Root proteome of Italian ryegrass (Lolium multiflorum) seedlings grown on soil or Martian regolith simulant

Italian ryegrass is a forage grass of the Poaceae, studied here as a candidate crop for bioregenerative life support on Mars. Seedlings were germinated for a week, then transplanted into tubes of ordinary soil or MMS-1, a simulant of Martian regolith, and grown in a climate chamber for 14 days in total. Roots were ground and their proteins extracted and digested for mass spectrometry. This page combines roots from both substrates without separating them.

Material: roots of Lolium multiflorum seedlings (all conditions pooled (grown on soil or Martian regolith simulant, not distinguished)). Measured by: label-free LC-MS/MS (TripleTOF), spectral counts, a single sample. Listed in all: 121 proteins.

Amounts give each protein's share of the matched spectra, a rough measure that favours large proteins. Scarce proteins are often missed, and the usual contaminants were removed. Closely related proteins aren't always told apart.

Salt stress root protein RS1 (QYE76_051595): 4.2%; Fructose-bisphosphate aldolase (QYE76_057185): 4.2%; Histone H2B (QYE76_048322): 3.2%; Glyceraldehyde-3-phosphate dehydrogenase (QYE76_033508): 2.8%; ATP synthase subunit alpha (QYE76_028873): 2.8%; phosphopyruvate hydratase (QYE76_069536): 2.7%; Histone H4 (QYE76_020486): 2.6%; Uncharacterized protein (QYE76_068184): 2.5%; Heat shock protein 70 (QYE76_001652): 2.4%; L-ascorbate peroxidase (QYE76_038501): 2.2%; Calmodulin-like protein 1 (QYE76_055878): 2.1%; Phenylalanine ammonia-lyase (QYE76_023789): 2%; ATP synthase subunit beta (QYE76_015654): 2%; 5-methyltetrahydropteroyltriglutamate--homocysteine S-methyltransferase (QYE76_001110): 1.8%; Phosphoglycerate kinase (QYE76_020791): 1.8%; Protein disulfide-isomerase (QYE76_017973): 1.7%; Histidine kinase/HSP90-like ATPase domain-containing protein (QYE76_029861): 1.5%; Actin (QYE76_060404): 1.4%; ADP/ATP translocase (QYE76_025315): 1.4%; phosphoglycerate mutase (2,3-diphosphoglycerate-independent) (QYE76_055733): 1.4%; H(+)-transporting two-sector ATPase (QYE76_036411): 1.3%.
UTP--glucose-1-phosphate uridylyltransferase (QYE76_007073): 1.3%; 14-3-3 domain-containing protein (QYE76_062865): 1.3%; Transaldolase (QYE76_057546): 1.2%; Malate dehydrogenase (QYE76_011482): 1.2%; Adenosylhomocysteinase (QYE76_019395): 1.2%; Sucrose synthase (QYE76_027488): 1.2%; 14-3-3 domain-containing protein (QYE76_031457): 1.1%; S-adenosylmethionine synthase (QYE76_052767): 1.1%; 5-methyltetrahydropteroyltriglutamate--homocysteine S-methyltransferase (QYE76_017746): 1.1%; Uncharacterized protein (QYE76_051397): 1%; Elongation factor 1-alpha (LmEF1A): 1%; Triosephosphate isomerase, cytosolic (QYE76_048572): 0.9%; 23 kDa jasmonate-induced protein-like (A0AAD8SLK2): 0.9%; Calreticulin (QYE76_060481): 0.9%; Ubiquitin-like domain-containing protein (QYE76_036035): 0.9%; Glyceraldehyde-3-phosphate dehydrogenase (QYE76_023480): 0.85%; Remorin (QYE76_045216): 0.8%; H(+)-exporting diphosphatase (QYE76_028205): 0.75%; Annexin (QYE76_025450): 0.75%; 60S acidic ribosomal protein P0 (QYE76_033129): 0.7%; Uncharacterized protein (QYE76_016248): 0.7%.
Superoxide dismutase (QYE76_038980): 0.7%; TCTP domain-containing protein (QYE76_065659): 0.7%; Cytochrome b5 heme-binding domain-containing protein (QYE76_059089): 0.65%; Aldehyde dehydrogenase domain-containing protein (QYE76_029329): 0.65%; Translation elongation factor EF1B beta/delta subunit guanine nucleotide exchange domain-containing protein (QYE76_039028): 0.65%; Vacuolar proton pump subunit B (QYE76_027269): 0.65%; transketolase (QYE76_027678): 0.65%; Tubulin alpha chain (QYE76_062219): 0.6%; L-ascorbate peroxidase (QYE76_068818): 0.6%; UDP-arabinopyranose mutase (QYE76_067028): 0.6%; Adenosine kinase (QYE76_023778): 0.6%; Bet v I/Major latex protein domain-containing protein (QYE76_068572): 0.55%; Superoxide dismutase (QYE76_010779): 0.55%; phosphoenolpyruvate carboxylase (QYE76_004492): 0.55%; Caffeic acid 3-O-methyltransferase (QYE76_032638): 0.55%; Oryzain alpha chain (QYE76_046698): 0.5%; Succinate--CoA ligase (QYE76_023728): 0.5%; Serine hydroxymethyltransferase (QYE76_058297): 0.5%; Dihydrolipoyl dehydrogenase (QYE76_009870): 0.5%; Uncharacterized protein (QYE76_019557): 0.5%; Elongation factor 1-gamma (QYE76_034576): 0.45%.
Uncharacterized protein (QYE76_070855): 0.45%; Isocitrate dehydrogenase (QYE76_054295): 0.45%; Ribosomal protein L3 (QYE76_064802): 0.45%; glutathione transferase (QYE76_055076): 0.45%; Uncharacterized protein (QYE76_030581): 0.4%; UDP-glucose 6-dehydrogenase (QYE76_066341): 0.4%; Calnexin (QYE76_020147): 0.4%; Uncharacterized protein (QYE76_016251): 0.4%; Glutamine synthetase (QYE76_024997): 0.35%; Ubiquitin-like protease family profile domain-containing protein (QYE76_018875): 0.35%; Histidine kinase/HSP90-like ATPase domain-containing protein (QYE76_006106): 0.35%; Ribosomal protein L17 (QYE76_004113): 0.35%; Thioredoxin (QYE76_042881): 0.35%; Uncharacterized protein (QYE76_016260): 0.35%; Pyruvate kinase (QYE76_003144): 0.35%; Uncharacterized protein (QYE76_045101): 0.35%; ATP synthase 24 kDa subunit, mitochondrial (QYE76_035118): 0.35%; RNA helicase (QYE76_035484): 0.35%; monodehydroascorbate reductase (NADH) (QYE76_006909): 0.35%; CRAL-TRIO domain-containing protein (QYE76_014664): 0.3%; protein disulfide-isomerase (QYE76_009938): 0.3%.
Cysteine proteinase inhibitor (QYE76_055928): 0.3%; Proteasome subunit alpha type (QYE76_070328): 0.3%; Glutamate dehydrogenase (QYE76_061252): 0.3%; ATP synthase subunit O, mitochondrial (QYE76_024680): 0.3%; 60S ribosomal protein L27 (QYE76_036784): 0.3%; Glutamate decarboxylase (QYE76_031225): 0.3%; Formate dehydrogenase, mitochondrial (QYE76_029710): 0.3%; Tubulin beta chain (QYE76_061291): 0.3%; Histone H2A (QYE76_068972): 0.3%; Bet v I/Major latex protein domain-containing protein (QYE76_068576): 0.3%; Malate dehydrogenase (QYE76_054254): 0.3%; 60S acidic ribosomal protein P2 (QYE76_014453): 0.25%; Uncharacterized protein (QYE76_070502): 0.25%; mitochondrial processing peptidase (QYE76_069919): 0.25%; glutathione transferase (QYE76_057667): 0.25%; Uncharacterized protein (QYE76_037769): 0.25%; Heat shock protein 70 (QYE76_068999): 0.25%; Endoplasmin homolog (QYE76_036799): 0.25%; Phospholipase D (QYE76_050645): 0.25%; RanBD1 domain-containing protein (QYE76_059291): 0.25%; 40S ribosomal protein S25 (QYE76_006844): 0.25%.
Tr-type G domain-containing protein (QYE76_022614): 0.25%; Uncharacterized protein (QYE76_004707): 0.2%; UDP-glucuronate decarboxylase (QYE76_068953): 0.2%; Inhibitor I9 domain-containing protein (QYE76_014606): 0.2%; 40S ribosomal protein S6 (QYE76_067518): 0.2%; 60S ribosomal protein L22-2 (QYE76_038814): 0.2%; Methylenetetrahydrofolate reductase (QYE76_060897): 0.2%; GST N-terminal domain-containing protein (QYE76_068860): 0.2%; phosphoenolpyruvate carboxylase (QYE76_021900): 0.2%; Heat shock 70 kDa protein, mitochondrial (QYE76_055134): 0.2%; 14-3-3 domain-containing protein (QYE76_031041): 0.2%; phosphoglucomutase (alpha-D-glucose-1,6-bisphosphate-dependent) (QYE76_062384): 0.15%; Translation initiation factor 5A C-terminal domain-containing protein (QYE76_039942): 0.15%; NAD(P)H dehydrogenase (quinone) (QYE76_043129): 0.15%; Translation elongation factor EF1B beta/delta subunit guanine nucleotide exchange domain-containing protein (QYE76_039736): 0.15%; 60S ribosomal protein L11 (QYE76_010406): 0.15%.

Glycolytic enzymes are prominent among the most abundant proteins: fructose-bisphosphate aldolase, glyceraldehyde-3-phosphate dehydrogenase, enolase, phosphoglycerate kinase and mutase, and triosephosphate isomerase. Mitochondrial ATP synthase subunits and histones are also near the top. Stress- and defence-related proteins rank high too, including salt stress root protein RS1, ascorbate peroxidase, phenylalanine ammonia-lyase and a jasmonate-induced protein. Values are each protein's share of the total spectral counts, not absolute amounts.